## IGKV6-21 Immunoglobulin kappa variable 6-21 in Homo sapiens

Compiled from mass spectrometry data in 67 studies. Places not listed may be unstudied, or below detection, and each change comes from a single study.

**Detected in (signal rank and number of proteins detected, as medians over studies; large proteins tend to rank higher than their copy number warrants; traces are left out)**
- follicular fluid [rank 180 of 980 (1 study)]
- drain fluid [rank 320 of 1500 (1 study)]
- seroma fluid [rank 120 of 210 (1 study)]
- blood plasma [rank 180 of 390 (31 studies, middle half 170 to 210)]
- blood serum [rank 200 of 440 (10 studies, middle half 190 to 260)]
- tear fluid [rank 470 of 2100 (4 studies, 270 to 620)]
- vitreous humor [rank 280 of 560 (1 study)]
- cerebrospinal fluid [rank 470 of 1500 (4 studies, 420 to 1100)]
- saliva [rank 390 of 770 (3 studies, 380 to 510)]
- feces [rank 370 of 610 (1 study)]
- amniotic fluid [rank 660 of 1700 (2 studies, 550 to 770)]
- urine [rank 1100 of 2100 (2 studies, 910 to 1200)]
- aortic valve [rank 1500 of 3800 (1 study)]
- myocardium [rank 3500 of 6000 (1 study)]

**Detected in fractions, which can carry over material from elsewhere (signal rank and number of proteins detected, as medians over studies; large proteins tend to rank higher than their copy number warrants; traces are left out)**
- blood plasma, extracellular vesicles [rank 200 of 810 (3 studies, 84 to 240)]

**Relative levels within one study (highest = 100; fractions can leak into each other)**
- fractions of blood plasma: whole 100, extracellular vesicles 74

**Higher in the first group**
- left ventricular myocardium of adult women | non-peripartum cardiomyopathy vs healthy donors | 2.9-fold (n=4)
- urine of people in living kidney transplantation | recipients 4 weeks after transplantation vs donors before transplantation | 4.7-fold (n=23)
- urine of people in living kidney transplantation | recipients 1 year after transplantation vs donors before transplantation | 3.2-fold (n=4)
- tissue-engineered human veins | reconditioning with whole blood vs decellularized | 8.3-fold (n=15)

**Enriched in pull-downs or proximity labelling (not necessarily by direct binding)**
- Strep-Tactin pull-downs from pooled human blood plasma | streptolysin O pull-down vs GFP alone, undiluted plasma | quantified only in SLO undiluted (n=3, technical repeats)
- Strep-Tactin pull-downs from pooled human blood plasma | streptolysin O pull-down vs GFP alone, plasma diluted to 50% | quantified only in SLO 50% (n=3, technical repeats)
- Strep-Tactin pull-downs from pooled human blood plasma | C5a peptidase pull-down vs GFP alone, plasma diluted to 50% | quantified only in C5AP 50% (n=3, technical repeats)